DG 36:2

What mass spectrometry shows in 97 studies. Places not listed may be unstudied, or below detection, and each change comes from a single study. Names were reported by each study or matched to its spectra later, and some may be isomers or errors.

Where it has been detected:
blood plasma (Homo sapiens): 18 studies
liver (Mus musculus): 9 studies
blood serum (Homo sapiens): 6 studies
blood plasma (Mus musculus): 5 studies
feces (Homo sapiens): 4 studies
head (Drosophila melanogaster): 3 studies
sciatic nerve (Mus musculus): 3 studies
blood plasma (Rattus norvegicus): 3 studies
breast cancer cell lines (Homo sapiens): 2 studies
kidney cancer cell lines (Homo sapiens): 2 studies
liver cancer cell lines (Homo sapiens): 2 studies
prostate cancer cell lines (Homo sapiens): 2 studies
stomach cancer cell lines (Homo sapiens): 2 studies
thyroid cancer cells (Homo sapiens): 2 studies
urinary tract cancer cells (Homo sapiens): 2 studies
subcutaneous adipose tissue (Homo sapiens): 2 studies
urine (Homo sapiens): 2 studies
Huh-7 Lok cells (Homo sapiens): 2 studies
liver (Homo sapiens): 2 studies
cecal contents (Mus musculus): 2 studies
kidney (Mus musculus): 2 studies
retina (Mus musculus): 2 studies
skeletal muscle (Mus musculus): 2 studies
cerebral cortex (Mus musculus): 2 studies
lung airways (Mus musculus): 2 studies
heart (Mus musculus): 2 studies
feces (microbial community with Homo sapiens): 2 studies
eggs (Aedes albopictus): 1 study
duodenum (Canis lupus familiaris): 1 study
ileum (Canis lupus familiaris): 1 study
fruit (Fragaria x ananassa): 1 study
autonomic ganglia cancer cell lines (Homo sapiens): 1 study
biliary tract cancer cell lines (Homo sapiens): 1 study
bone cancer cell lines (Homo sapiens): 1 study
central nervous system cancer cell lines (Homo sapiens): 1 study
endometrium cancer cell lines (Homo sapiens): 1 study
haematopoietic and lymphoid cancer cell lines (Homo sapiens): 1 study
large intestine cancer cell lines (Homo sapiens): 1 study
lung cancer cell lines (Homo sapiens): 1 study
esophagus cancer cell lines (Homo sapiens): 1 study
ovary cancer cell lines (Homo sapiens): 1 study
pancreas cancer cell lines (Homo sapiens): 1 study
pleura cancer cell lines (Homo sapiens): 1 study
salivary gland cancer cell lines (Homo sapiens): 1 study
skin cancer cell lines (Homo sapiens): 1 study
soft tissue cancer cell lines (Homo sapiens): 1 study
upper aerodigestive tract cancer cell lines (Homo sapiens): 1 study
MDA-MB-468 cells (Homo sapiens): 1 study
visceral adipose tissue (Homo sapiens): 1 study
adipocytes (Homo sapiens): 1 study
SKOV3IP1 cells (Homo sapiens): 1 study
Huh7 cells (Homo sapiens): 1 study
GSC 8-11 cells (Homo sapiens): 1 study
pancreatic cyst fluid (Homo sapiens): 1 study
skeletal muscle (Homo sapiens): 1 study
muscle (Homo sapiens): 1 study
cerebrospinal fluid (Homo sapiens): 1 study
AML cell lines (Homo sapiens): 1 study
B-cell ALL cell lines (Homo sapiens): 1 study
B-cell lymphoma cell lines (Homo sapiens): 1 study
CML cell lines (Homo sapiens): 1 study
Ewing sarcoma cell lines (Homo sapiens): 1 study
T-cell ALL cell lines (Homo sapiens): 1 study
T-cell lymphoma cell lines (Homo sapiens): 1 study
bile duct cancer cell lines (Homo sapiens): 1 study
chondrosarcoma cell lines (Homo sapiens): 1 study
colorectal cancer cell lines (Homo sapiens): 1 study
endometrial cancer cell lines (Homo sapiens): 1 study
esophageal cancer cell lines (Homo sapiens): 1 study
giant cell tumor cells (Homo sapiens): 1 study
glioma cells (Homo sapiens): 1 study
other leukemia cell lines (Homo sapiens): 1 study
NSCLC cell lines (Homo sapiens): 1 study
small cell lung cancer cells (Homo sapiens): 1 study
diffuse large B-cell lymphoma cell lines (Homo sapiens): 1 study
Hodgkin lymphoma cell lines (Homo sapiens): 1 study
medulloblastoma cell lines (Homo sapiens): 1 study
melanoma cell lines (Homo sapiens): 1 study
mesothelioma cell lines (Homo sapiens): 1 study
multiple myeloma cells (Homo sapiens): 1 study
neuroblastoma cell lines (Homo sapiens): 1 study
osteosarcoma cell lines (Homo sapiens): 1 study
ovarian cancer cell lines (Homo sapiens): 1 study
pancreatic cancer cell lines (Homo sapiens): 1 study
soft tissue sarcoma cells (Homo sapiens): 1 study
upper aerodigestive cancer cells (Homo sapiens): 1 study
K562 cells (Homo sapiens): 1 study
jejunum lumen (Homo sapiens): 1 study
prostate (Homo sapiens): 1 study
BE(2) cells (Homo sapiens): 1 study
CHLA-122 cells (Homo sapiens): 1 study
CHLA-15 cells (Homo sapiens): 1 study
hepatocytes (Homo sapiens): 1 study
HCT116 cells (Homo sapiens): 1 study
brain organoids (Homo sapiens): 1 study
intestinal lumen (Homo sapiens): 1 study
stool (Homo sapiens): 1 study
HEK293T cells (Homo sapiens): 1 study
thyroid (Homo sapiens): 1 study
aortic valve (Homo sapiens): 1 study
frontal cortex (Homo sapiens): 1 study
temporal cortex (Brodmann area 38) (Homo sapiens): 1 study
Hep3B cells (Homo sapiens): 1 study
glioblastoma stem cells (Homo sapiens): 1 study
leaf (Lactuca sativa): 1 study
dorsal root ganglion (Mus musculus): 1 study
macrophages (Mus musculus): 1 study
epididymal adipose tissue (Mus musculus): 1 study
cecum (Mus musculus): 1 study
cecum (Mus musculus with Bacteroides thetaiotaomicron): 1 study
ear skin (Mus musculus): 1 study
blood serum (Mus musculus): 1 study
feces (Mus musculus): 1 study
cerebrum (Mus musculus): 1 study
CD4+ T cells (Mus musculus): 1 study
portal vein plasma (Mus musculus): 1 study
supraspinatus muscle (Rattus norvegicus): 1 study
distal colon (Rattus norvegicus): 1 study
colon (Rattus norvegicus): 1 study
intestinal neoplasm (Rattus norvegicus): 1 study
fruit (Solanum lycopersicum): 1 study
cultured cells (Veillonella parvula): 1 study

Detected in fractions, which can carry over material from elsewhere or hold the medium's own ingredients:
corpus luteum, lipid droplets (Bos taurus): 1 study
blood plasma, HDL (Homo sapiens): 1 study
frontal cortex, extracellular vesicles (Homo sapiens): 1 study
cultured cells, culture medium (Veillonella parvula): 1 study

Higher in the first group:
fibrotic vs mildly diseased section — tricuspid aortic valve tissue from female patients with fibro-calcific aortic valve disease — 2.2x (n=6)
calcific vs mildly diseased section — tricuspid aortic valve tissue from female patients with fibro-calcific aortic valve disease — 3.1x (n=6)
calcific vs mildly diseased section — tricuspid aortic valve tissue from male patients with fibro-calcific aortic valve disease — 2.1x (n=8)
calcific vs mildly diseased section — bicuspid aortic valve tissue from female patients with fibro-calcific aortic valve disease — 3.6x (n=4)
calcific vs mildly diseased section — bicuspid aortic valve tissue from male patients with fibro-calcific aortic valve disease — 3.2x (n=4)
monounsaturated fat diet (4 weeks) vs baseline — blood plasma from adult women — 1.9x (n=6)
db/db diabetic vs db/m control — blood plasma of mice — 4.4x (n=5)
NASH vs normal liver histology — blood plasma from adult patients undergoing surgery — 1.9x (n=20)
after meal vs before meal, high-fat diet — blood plasma of rats fed a high-fat diet — 2.1x (n=10)
high-fat diet vs low-fat control diet, after meal — blood plasma of rats fed a high-fat diet vs blood plasma of rats fed a low-fat control diet — 1.7x (n=10)
PTEN and TP53 knockout vs wild type, both 1 month old — human iPSC-derived brain organoids — 1.6x (n=5)
PTEN, TP53, CDKN2A and CDKN2B knockout vs wild type, both 1 month old — human iPSC-derived brain organoids — 1.6x (n=5)
PTEN and TP53 knockout vs wild type, both 4 months old — human iPSC-derived brain organoids — 3.7x (n=5)
PTEN, TP53, CDKN2A and CDKN2B knockout vs wild type, both 4 months old — human iPSC-derived brain organoids — 2.8x (n=5)
lactate plus nitrate vs lactate alone — Veillonella parvula cells grown anaerobically in SK medium — 2.8x (n=3)
high-fat diet vs control diet, at 24 weeks — dorsal root ganglia of male C57BL/6 mice — 1.6x (n=10)
vegan diet vs omnivore diet — stool of healthy adult volunteers — 3x (n=8)
age 6 months vs birth — feces of infants and young children — 5.3x (n=40)
age 24 months vs birth — feces of infants and young children — 7.5x (n=40)
CMPD1 (25 µM, 14 days) persister cells vs untreated parent cells — human RKI1 patient-derived glioblastoma stem cells — 2.3x (n=3)
oleic acid (24 h) vs basal medium, in wild-type PNPLA3 cells — human Hep3B cells expressing wild-type PNPLA3 — 5.6x (n=12)
oleic acid (24 h) vs basal medium, in PNPLA3(I148M) cells — human Hep3B cells expressing PNPLA3(I148M) — 7.5x (n=12)
fatty acid-enriched medium vs untreated — cultured primary human hepatocytes — 8.4x (n=4)
db/db diabetic vs db/m control — sciatic nerve of mice — 2.5x (n=10)

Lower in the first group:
high-fat diet vs control diet, at 16 weeks — blood plasma of male C57BL/6 mice — 3.1x (n=10)
cirrhosis vs normal liver histology — blood plasma from adult patients undergoing surgery — 1.9x (n=20)
myriocin vs no myriocin, both on trans-unsaturated high-fat diet — blood plasma of Ldlr-/- mice fed a high-fat diet enriched in trans unsaturated fatty acids — 2.7x (n=10)
Th17 conditions vs no added cytokines, wild type — in vitro differentiated CD4+ T cells from wild-type C57BL/6 mice — 3.1x (n=3)
fish oil vs control — colon of rats — 2.2x (n=3)
fish oil vs no fish oil, both with AOM — colon of rats — 2.1x (n=3)
exclusive enteral nutrition diet vs omnivore diet — stool of healthy adult volunteers — 3x (n=10)

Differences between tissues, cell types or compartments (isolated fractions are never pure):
liver vs pancreas cancer cell lines — Homo sapiens — 2.4x higher (n=25)